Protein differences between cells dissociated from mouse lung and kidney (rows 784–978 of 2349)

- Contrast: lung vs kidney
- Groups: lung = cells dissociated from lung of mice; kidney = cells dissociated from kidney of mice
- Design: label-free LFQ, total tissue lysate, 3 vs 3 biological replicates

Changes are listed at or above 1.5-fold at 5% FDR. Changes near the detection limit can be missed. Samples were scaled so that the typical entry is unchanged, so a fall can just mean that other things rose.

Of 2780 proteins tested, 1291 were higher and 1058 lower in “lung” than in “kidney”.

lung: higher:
{"Gene": "Wdr1", "Protein id": "O88342", "Factor": "7.1×", "Replicates agreeing": "3/3", "q": "1e-07"}
{"Gene": "Ran", "Protein id": "P62827", "Factor": "7.1×", "Replicates agreeing": "3/3", "q": "1e-07"}
{"Gene": "Taldo1", "Protein id": "Q93092", "Factor": "7×", "Replicates agreeing": "3/3", "q": "3e-06"}
{"Gene": "Gspt1", "Protein id": "Q8R050", "Factor": "6.9×", "Replicates agreeing": "3/3", "q": 0.0003}
{"Gene": "Serpina1b/Serpina1e", "Protein id": "P22599", "Factor": "6.9×", "Replicates agreeing": "3/3", "q": "4e-05"}
{"Gene": "Cybc1", "Protein id": "Q3TYS2", "Factor": "6.8×", "Replicates agreeing": "3/3", "q": "2e-05"}
{"Gene": "Pdcd6ip", "Protein id": "Q9WU78", "Factor": "6.8×", "Replicates agreeing": "3/3", "q": "1e-06"}
{"Gene": "Pcyox1", "Protein id": "Q9CQF9", "Factor": "6.7×", "Replicates agreeing": "3/3", "q": "4e-06"}
{"Gene": "Eif3f", "Protein id": "Q9DCH4", "Factor": "6.7×", "Replicates agreeing": "3/3", "q": "3e-05"}
{"Gene": "Prcp", "Protein id": "Q7TMR0", "Factor": "6.7×", "Replicates agreeing": "3/3", "q": "3e-05"}
{"Gene": "Adpgk", "Protein id": "Q8VDL4", "Factor": "6.6×", "Replicates agreeing": "3/3", "q": 0.004}
{"Gene": "Tpd52", "Protein id": "Q62393", "Factor": "6.6×", "Replicates agreeing": "3/3", "q": "2e-05"}
{"Gene": "Strn", "Protein id": "O55106", "Factor": "6.6×", "Replicates agreeing": "3/3", "q": "3e-05"}
{"Gene": "Ywhag", "Protein id": "P61982", "Factor": "6.5×", "Replicates agreeing": "3/3", "q": "2e-06"}
{"Gene": "Lgals1", "Protein id": "P16045", "Factor": "6.5×", "Replicates agreeing": "3/3", "q": "2e-07"}
{"Gene": "Eif3b", "Protein id": "Q8JZQ9", "Factor": "6.4×", "Replicates agreeing": "3/3", "q": "1e-05"}
{"Gene": "Hsd11b1", "Protein id": "P50172", "Factor": "6.4×", "Replicates agreeing": "3/3", "q": "1e-05"}
{"Gene": "Alb", "Protein id": "P07724", "Factor": "6.4×", "Replicates agreeing": "3/3", "q": "3e-06"}
{"Gene": "Cdh1", "Protein id": "P09803", "Factor": "6.3×", "Replicates agreeing": "3/3", "q": "4e-07"}
{"Gene": "Ssb", "Protein id": "P32067", "Factor": "6.3×", "Replicates agreeing": "3/3", "q": 0.0001}
{"Gene": "Lta4h", "Protein id": "P24527", "Factor": "6.2×", "Replicates agreeing": "3/3", "q": "1e-05"}
{"Gene": "Fhl1", "Protein id": "P97447", "Factor": "6.1×", "Replicates agreeing": "3/3", "q": "2e-06"}
{"Gene": "Arhgdia", "Protein id": "Q99PT1", "Factor": "6.1×", "Replicates agreeing": "3/3", "q": 0.002}
{"Gene": "Eif3d", "Protein id": "O70194", "Factor": "6×", "Replicates agreeing": "3/3", "q": 0.002}
{"Gene": "Tbca", "Protein id": "P48428", "Factor": "5.9×", "Replicates agreeing": "3/3", "q": "2e-06"}
{"Gene": "Dusp3", "Protein id": "Q9D7X3", "Factor": "5.9×", "Replicates agreeing": "3/3", "q": "3e-05"}
{"Gene": "Adam10", "Protein id": "O35598", "Factor": "5.9×", "Replicates agreeing": "3/3", "q": "3e-05"}
{"Gene": "Ctnnb1", "Protein id": "Q02248", "Factor": "5.9×", "Replicates agreeing": "3/3", "q": "3e-05"}
{"Gene": "Maoa", "Protein id": "Q64133", "Factor": "5.8×", "Replicates agreeing": "3/3", "q": 0.0003}
{"Gene": "Mtpn", "Protein id": "P62774", "Factor": "5.8×", "Replicates agreeing": "3/3", "q": 0.0003}
{"Gene": "Flot1", "Protein id": "O08917", "Factor": "5.8×", "Replicates agreeing": "3/3", "q": "7e-06"}
{"Gene": "Nptn", "Protein id": "P97300", "Factor": "5.7×", "Replicates agreeing": "3/3", "q": "3e-06"}
{"Gene": "Cacybp", "Protein id": "Q9CXW3", "Factor": "5.7×", "Replicates agreeing": "3/3", "q": 0.02}
{"Gene": "Wars1", "Protein id": "P32921", "Factor": "5.6×", "Replicates agreeing": "3/3", "q": "2e-05"}
{"Gene": "G3bp1", "Protein id": "P97855", "Factor": "5.6×", "Replicates agreeing": "3/3", "q": "8e-05"}
{"Gene": "Rpl15", "Protein id": "Q9CZM2", "Factor": "5.6×", "Replicates agreeing": "3/3", "q": "2e-05"}
{"Gene": "Tap2", "Protein id": "P36371", "Factor": "5.6×", "Replicates agreeing": "3/3", "q": "6e-05"}
{"Gene": "Snx3", "Protein id": "O70492", "Factor": "5.5×", "Replicates agreeing": "3/3", "q": "2e-05"}
{"Gene": "Psmc6", "Protein id": "P62334", "Factor": "5.5×", "Replicates agreeing": "3/3", "q": "3e-05"}
{"Gene": "Prdx6", "Protein id": "O08709", "Factor": "5.5×", "Replicates agreeing": "3/3", "q": "9e-06"}
{"Gene": "Actr2", "Protein id": "P61161", "Factor": "5.5×", "Replicates agreeing": "3/3", "q": 0.0007}
{"Gene": "Rpl19", "Protein id": "P84099", "Factor": "5.4×", "Replicates agreeing": "3/3", "q": "1e-05"}
{"Gene": "Psap", "Protein id": "Q61207", "Factor": "5.4×", "Replicates agreeing": "3/3", "q": "3e-07"}
{"Gene": "Tspan9", "Protein id": "Q8BJU2", "Factor": "5.4×", "Replicates agreeing": "3/3", "q": 0.002}
{"Gene": "Ywhab", "Protein id": "Q9CQV8", "Factor": "5.4×", "Replicates agreeing": "3/3", "q": "5e-07"}
{"Gene": "Impdh2", "Protein id": "P24547", "Factor": "5.4×", "Replicates agreeing": "3/3", "q": 0.0004}
{"Gene": "Hba", "Protein id": "P01942", "Factor": "5.3×", "Replicates agreeing": "3/3", "q": "1e-06"}
{"Gene": "Cotl1", "Protein id": "Q9CQI6", "Factor": "5.3×", "Replicates agreeing": "3/3", "q": "2e-05"}

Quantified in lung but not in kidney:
{"Gene name": "Adprh", "Accession": "P54923", "Replicates detected": "3/3"}
{"Gene name": "Casp8", "Accession": "O89110", "Replicates detected": "3/3"}
{"Gene name": "Arhgap25", "Accession": "Q8BYW1", "Replicates detected": "3/3"}
{"Gene name": "Psmb10", "Accession": "O35955", "Replicates detected": "3/3"}
{"Gene name": "Pltp", "Accession": "P55065", "Replicates detected": "3/3"}
{"Gene name": "S100a11", "Accession": "P50543", "Replicates detected": "3/3"}
{"Gene name": "Marcks", "Accession": "P26645", "Replicates detected": "3/3"}
{"Gene name": "Parvb", "Accession": "Q9ES46", "Replicates detected": "3/3"}
{"Gene name": "Rexo2", "Accession": "Q9D8S4", "Replicates detected": "3/3"}
{"Gene name": "Crlf3", "Accession": "Q9Z2L7", "Replicates detected": "3/3"}
{"Gene name": "Jpt1", "Accession": "P97825", "Replicates detected": "3/3"}
{"Gene name": "Acin1", "Accession": "Q9JIX8", "Replicates detected": "3/3"}
{"Gene name": "Hnrnph2", "Accession": "P70333", "Replicates detected": "3/3"}
{"Gene name": "Slc12a2", "Accession": "P55012", "Replicates detected": "3/3"}
{"Gene name": "Lypla2", "Accession": "Q9WTL7", "Replicates detected": "3/3"}
{"Gene name": "Srm", "Accession": "Q64674", "Replicates detected": "3/3"}
{"Gene name": "Tsnax", "Accession": "Q9QZE7", "Replicates detected": "3/3"}
{"Gene name": "Slk", "Accession": "O54988", "Replicates detected": "3/3"}
{"Gene name": "Prtn3", "Accession": "Q61096", "Replicates detected": "3/3"}
{"Gene name": "Inpp5a", "Accession": "Q7TNC9", "Replicates detected": "3/3"}
{"Gene name": "Eif4b", "Accession": "Q8BGD9", "Replicates detected": "3/3"}
{"Gene name": "Tap1", "Accession": "P21958", "Replicates detected": "3/3"}
{"Gene name": "Eif4h", "Accession": "Q9WUK2", "Replicates detected": "3/3"}
{"Gene name": "Rps29", "Accession": "P62274", "Replicates detected": "3/3"}
{"Gene name": "Sidt2", "Accession": "Q8CIF6", "Replicates detected": "3/3"}
{"Gene name": "Itga8", "Accession": "A2ARA8", "Replicates detected": "3/3"}
{"Gene name": "Siglec1", "Accession": "Q62230", "Replicates detected": "3/3"}
{"Gene name": "Fam177a1", "Accession": "Q8BR63", "Replicates detected": "3/3"}
{"Gene name": "Carhsp1", "Accession": "Q9CR86", "Replicates detected": "3/3"}
{"Gene name": "Slc44a3", "Accession": "Q921V7", "Replicates detected": "3/3"}
{"Gene name": "Tecpr1", "Accession": "Q80VP0", "Replicates detected": "3/3"}
{"Gene name": "S100a6", "Accession": "P14069", "Replicates detected": "3/3"}
{"Gene name": "Wfdc2", "Accession": "Q9DAU7", "Replicates detected": "3/3"}
{"Gene name": "Rgs10", "Accession": "Q9CQE5", "Replicates detected": "3/3"}
{"Gene name": "Adgrg1", "Accession": "Q8K209", "Replicates detected": "3/3"}
{"Gene name": "Tgfb1", "Accession": "P04202", "Replicates detected": "3/3"}
{"Gene name": "Atp2a1", "Accession": "Q8R429", "Replicates detected": "3/3"}
{"Gene name": "Rbm8a", "Accession": "Q9CWZ3", "Replicates detected": "3/3"}
{"Gene name": "Sfn", "Accession": "O70456", "Replicates detected": "3/3"}
{"Gene name": "Aprt", "Accession": "P08030", "Replicates detected": "3/3"}
{"Gene name": "Slc23a2", "Accession": "Q9EPR4", "Replicates detected": "3/3"}
{"Gene name": "Niban2", "Accession": "Q8R1F1", "Replicates detected": "3/3"}
{"Gene name": "Cyp2a5", "Accession": "P20852", "Replicates detected": "3/3"}
{"Gene name": "Gba1", "Accession": "P17439", "Replicates detected": "3/3"}
{"Gene name": "Agpat4", "Accession": "Q8K4X7", "Replicates detected": "3/3"}
{"Gene name": "Cdv3", "Accession": "Q4VAA2", "Replicates detected": "3/3"}
{"Gene name": "Rbbp7", "Accession": "Q60973", "Replicates detected": "3/3"}
{"Gene name": "Cbx3", "Accession": "P23198", "Replicates detected": "3/3"}
{"Gene name": "Ranbp3", "Accession": "Q9CT10", "Replicates detected": "3/3"}

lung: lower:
{"Gene": "Ndufb9", "Accession": "Q9CQJ8", "Factor": "6.9×", "Replicates agreeing": "3/3", "q": "1e-06"}
{"Gene": "Bcat2", "Accession": "O35855", "Factor": "6.9×", "Replicates agreeing": "3/3", "q": "2e-07"}
{"Gene": "Ndufa10", "Accession": "Q99LC3", "Factor": "6.9×", "Replicates agreeing": "3/3", "q": "4e-07"}
{"Gene": "Tmem65", "Accession": "Q4VAE3", "Factor": "6.8×", "Replicates agreeing": "3/3", "q": "5e-06"}
{"Gene": "Ddah1", "Accession": "Q9CWS0", "Factor": "6.8×", "Replicates agreeing": "2/2", "q": "2e-05"}
{"Gene": "Coq8a", "Accession": "Q60936", "Factor": "6.7×", "Replicates agreeing": "3/3", "q": 0.0001}
{"Gene": "Acadvl", "Accession": "P50544", "Factor": "6.7×", "Replicates agreeing": "3/3", "q": "1e-07"}
{"Gene": "Slc27a4", "Accession": "Q91VE0", "Factor": "6.7×", "Replicates agreeing": "2/2", "q": 0.0002}
{"Gene": "Aifm1", "Accession": "Q9Z0X1", "Factor": "6.7×", "Replicates agreeing": "3/3", "q": "8e-08"}
{"Gene": "Dap3", "Accession": "Q9ER88", "Factor": "6.6×", "Replicates agreeing": "3/3", "q": "1e-06"}
{"Gene": "Mrpl46", "Accession": "Q9EQI8", "Factor": "6.6×", "Replicates agreeing": "3/3", "q": "1e-06"}
{"Gene": "Cisd1", "Accession": "Q91WS0", "Factor": "6.5×", "Replicates agreeing": "3/3", "q": "2e-07"}
{"Gene": "Letm1", "Accession": "Q9Z2I0", "Factor": "6.5×", "Replicates agreeing": "3/3", "q": "3e-06"}
{"Gene": "Timm8b", "Accession": "P62077", "Factor": "6.4×", "Replicates agreeing": "3/3", "q": 0.0001}
{"Gene": "Aco1", "Accession": "P28271", "Factor": "6.4×", "Replicates agreeing": "3/3", "q": "2e-07"}
{"Gene": "Mrps27", "Accession": "Q8BK72", "Factor": "6.3×", "Replicates agreeing": "3/3", "q": "9e-06"}
{"Gene": "Slc25a10", "Accession": "Q9QZD8", "Factor": "6.3×", "Replicates agreeing": "3/3", "q": "1e-07"}
{"Gene": "Nit1", "Accession": "Q8VDK1", "Factor": "6.3×", "Replicates agreeing": "3/3", "q": "1e-06"}
{"Gene": "Mtx2", "Accession": "O88441", "Factor": "6.2×", "Replicates agreeing": "3/3", "q": "2e-06"}
{"Gene": "Fabp3", "Accession": "P11404", "Factor": "6.2×", "Replicates agreeing": "3/3", "q": "7e-06"}
{"Gene": "Mrpl43", "Accession": "Q99N89", "Factor": "6.1×", "Replicates agreeing": "3/3", "q": "2e-05"}
{"Gene": "Atp5pb", "Accession": "Q9CQQ7", "Factor": "6.1×", "Replicates agreeing": "3/3", "q": "3e-06"}
{"Gene": "Ppa2", "Accession": "Q91VM9", "Factor": "6.1×", "Replicates agreeing": "3/3", "q": "2e-07"}
{"Gene": "Mme", "Accession": "Q61391", "Factor": "6.1×", "Replicates agreeing": "3/3", "q": "7e-07"}
{"Gene": "Atp5f1c", "Accession": "Q91VR2", "Factor": "6×", "Replicates agreeing": "3/3", "q": "2e-07"}
{"Gene": "Cbr4", "Accession": "Q91VT4", "Factor": "6×", "Replicates agreeing": "3/3", "q": "9e-06"}
{"Gene": "Gstt1", "Accession": "Q64471", "Factor": "6×", "Replicates agreeing": "2/2", "q": "7e-06"}
{"Gene": "Mrpl44", "Accession": "Q9CY73", "Factor": "5.9×", "Replicates agreeing": "2/2", "q": 0.0004}
{"Gene": "Ak2", "Accession": "Q9WTP6", "Factor": "5.9×", "Replicates agreeing": "3/3", "q": "3e-07"}
{"Gene": "Iars1", "Accession": "Q8BU30", "Factor": "5.9×", "Replicates agreeing": "3/3", "q": 0.0009}
{"Gene": "Echdc1", "Accession": "Q9D9V3", "Factor": "5.9×", "Replicates agreeing": "3/3", "q": "4e-06"}
{"Gene": "Ilvbl", "Accession": "Q8BU33", "Factor": "5.9×", "Replicates agreeing": "3/3", "q": "2e-05"}
{"Gene": "Dnajc11", "Accession": "Q5U458", "Factor": "5.8×", "Replicates agreeing": "3/3", "q": "5e-06"}
{"Gene": "Eci2", "Accession": "Q9WUR2", "Factor": "5.8×", "Replicates agreeing": "3/3", "q": "4e-07"}
{"Gene": "Ndufs3", "Accession": "Q9DCT2", "Factor": "5.8×", "Replicates agreeing": "3/3", "q": "2e-07"}
{"Gene": "Nfs1", "Accession": "Q9Z1J3", "Factor": "5.8×", "Replicates agreeing": "3/3", "q": "3e-05"}
{"Gene": "Etfb", "Accession": "Q9DCW4", "Factor": "5.8×", "Replicates agreeing": "3/3", "q": "2e-07"}
{"Gene": "Mmaa", "Accession": "Q8C7H1", "Factor": "5.8×", "Replicates agreeing": "3/3", "q": "7e-06"}
{"Gene": "Acat1", "Accession": "Q8QZT1", "Factor": "5.8×", "Replicates agreeing": "3/3", "q": "1e-07"}
{"Gene": "Mif", "Accession": "P34884", "Factor": "5.7×", "Replicates agreeing": "3/3", "q": "3e-06"}
{"Gene": "Abcb10", "Accession": "Q9JI39", "Factor": "5.7×", "Replicates agreeing": "3/3", "q": "3e-06"}
{"Gene": "Tfam", "Accession": "P40630", "Factor": "5.7×", "Replicates agreeing": "3/3", "q": "2e-06"}
{"Gene": "Msra", "Accession": "Q9D6Y7", "Factor": "5.7×", "Replicates agreeing": "3/3", "q": "9e-07"}
{"Gene": "Plpbp", "Accession": "Q9Z2Y8", "Factor": "5.7×", "Replicates agreeing": "3/3", "q": "2e-06"}
{"Gene": "Ndufb4", "Accession": "Q9CQC7", "Factor": "5.7×", "Replicates agreeing": "3/3", "q": "3e-06"}
{"Gene": "Sfxn2", "Accession": "Q925N2", "Factor": "5.7×", "Replicates agreeing": "3/3", "q": "8e-05"}
{"Gene": "Galm", "Accession": "Q8K157", "Factor": "5.6×", "Replicates agreeing": "3/3", "q": 0.0002}
{"Gene": "Mrps15", "Accession": "Q9DC71", "Factor": "5.6×", "Replicates agreeing": "3/3", "q": "8e-05"}
{"Gene": "Tomm22", "Accession": "Q9CPQ3", "Factor": "5.6×", "Replicates agreeing": "2/2", "q": 0.0001}

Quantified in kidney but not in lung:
{"Symbol": "Cyp27a1", "Protein id": "Q9DBG1", "Replicates detected": "3/3"}
{"Symbol": "Ptcd2", "Protein id": "Q8R3K3", "Replicates detected": "3/3"}
{"Symbol": "Ssr1", "Protein id": "Q9CY50", "Replicates detected": "3/3"}
{"Symbol": "Ndufaf6", "Protein id": "A2AIL4", "Replicates detected": "3/3"}
{"Symbol": "Btd", "Protein id": "Q8CIF4", "Replicates detected": "3/3"}
{"Symbol": "Timm21", "Protein id": "Q8CCM6", "Replicates detected": "3/3"}
{"Symbol": "Slc5a3", "Protein id": "Q9JKZ2", "Replicates detected": "3/3"}
{"Symbol": "Mtfp1", "Protein id": "Q9CRB8", "Replicates detected": "3/3"}
{"Symbol": "Itpr2", "Protein id": "Q9Z329", "Replicates detected": "3/3"}
{"Symbol": "Mtnd4", "Protein id": "P03911", "Replicates detected": "3/3"}
{"Symbol": "Slco1a6", "Protein id": "Q99J94", "Replicates detected": "3/3"}
{"Symbol": "Rab24", "Protein id": "P35290", "Replicates detected": "3/3"}
{"Symbol": "Slc30a9", "Protein id": "Q5IRJ6", "Replicates detected": "3/3"}
{"Symbol": "Mocs1", "Protein id": "Q5RKZ7", "Replicates detected": "3/3"}
{"Symbol": "Lyrm4", "Protein id": "Q8K215", "Replicates detected": "3/3"}
{"Symbol": "Abhd3", "Protein id": "Q91ZH7", "Replicates detected": "3/3"}
{"Symbol": "Myo6", "Protein id": "Q64331", "Replicates detected": "3/3"}
{"Symbol": "Tmem186", "Protein id": "Q9CR76", "Replicates detected": "3/3"}
{"Symbol": "Mpv17l", "Protein id": "Q99MS3", "Replicates detected": "3/3"}
{"Symbol": "Acyp2", "Protein id": "P56375", "Replicates detected": "3/3"}
{"Symbol": "Ghitm", "Protein id": "Q91VC9", "Replicates detected": "3/3"}
{"Symbol": "Adck5", "Protein id": "Q80V03", "Replicates detected": "3/3"}
{"Symbol": "Cyp21", "Protein id": "P03940", "Replicates detected": "3/3"}
{"Symbol": "Tmem143", "Protein id": "Q8VD26", "Replicates detected": "3/3"}
{"Symbol": "Tefm", "Protein id": "Q5SSK3", "Replicates detected": "3/3"}
{"Symbol": "Adck1", "Protein id": "Q9D0L4", "Replicates detected": "3/3"}
{"Symbol": "Mrpl55", "Protein id": "Q9CZ83", "Replicates detected": "3/3"}
{"Symbol": "Pnpla8", "Protein id": "Q8K1N1", "Replicates detected": "3/3"}
{"Symbol": "Fmc1", "Protein id": "Q9CR13", "Replicates detected": "3/3"}
{"Symbol": "Uroc1", "Protein id": "Q8VC12", "Replicates detected": "3/3"}
{"Symbol": "Fbp2", "Protein id": "P70695", "Replicates detected": "3/3"}
{"Symbol": "Slc22a13", "Protein id": "Q6A4L0", "Replicates detected": "3/3"}
{"Symbol": "Csad", "Protein id": "Q9DBE0", "Replicates detected": "3/3"}
{"Symbol": "Cmc1", "Protein id": "Q9CPZ8", "Replicates detected": "3/3"}
{"Symbol": "Mrpl33", "Protein id": "Q9CQP0", "Replicates detected": "3/3"}
{"Symbol": "Uqcc1", "Protein id": "Q9CWU6", "Replicates detected": "3/3"}
{"Symbol": "Slc2a1", "Protein id": "P17809", "Replicates detected": "3/3"}
{"Symbol": "Dhrs3", "Protein id": "O88876", "Replicates detected": "3/3"}
{"Symbol": "Timmdc1", "Protein id": "Q8BUY5", "Replicates detected": "3/3"}
{"Symbol": "Klhdc7a", "Protein id": "A2APT9", "Replicates detected": "3/3"}
{"Symbol": "Mtif3", "Protein id": "Q9CZD5", "Replicates detected": "3/3"}
{"Symbol": "Guk1", "Protein id": "Q64520", "Replicates detected": "3/3"}
{"Symbol": "Iyd", "Protein id": "Q9DCX8", "Replicates detected": "3/3"}
{"Symbol": "Slc7a9", "Protein id": "Q9QXA6", "Replicates detected": "3/3"}
{"Symbol": "Slc25a19", "Protein id": "Q9DAM5", "Replicates detected": "3/3"}
{"Symbol": "Lias", "Protein id": "Q99M04", "Replicates detected": "3/3"}
{"Symbol": "Sirt4", "Protein id": "Q8R216", "Replicates detected": "3/3"}
{"Symbol": "Mrpl35", "Protein id": "Q9CQL6", "Replicates detected": "3/3"}
{"Symbol": "Rab5b", "Protein id": "P61021", "Replicates detected": "3/3"}